# Gallus gallus Uncharacterized protein (ARL8B) [F1P0Z7]

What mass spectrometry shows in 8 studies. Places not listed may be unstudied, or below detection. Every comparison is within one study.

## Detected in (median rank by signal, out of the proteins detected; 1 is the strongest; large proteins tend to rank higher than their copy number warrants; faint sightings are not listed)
chondrogenic micromass culture: no. 780 of 5900 (1 study)
brain: no. 860 of 6300 (1 study)
midbrain: no. 1300 of 5800 (1 study)
liver: no. 1400 of 5300 (1 study)
breast muscle: no. 800 of 1300 (1 study)
DT40 cells: no. 2700 of 6100 (1 study)
bursa of Fabricius (Gallus gallus with Reticuloendotheliosis virus): no. 3700 of 5600 (1 study)

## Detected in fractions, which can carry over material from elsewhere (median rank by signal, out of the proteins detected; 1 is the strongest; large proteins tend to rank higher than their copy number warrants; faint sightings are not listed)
pectoralis major muscle, sarcoplasmic reticulum: no. 460 of 1700 (1 study)

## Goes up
day 15 vs day 1 of chondrogenic culture [chondrogenic micromass cultures from chicken embryonic limb bud chondroprogenitor cells]: 3.4-fold (n=3)
day 6 vs day 1 of chondrogenic culture [chondrogenic micromass cultures from chicken embryonic limb bud chondroprogenitor cells]: 1.8-fold (n=3)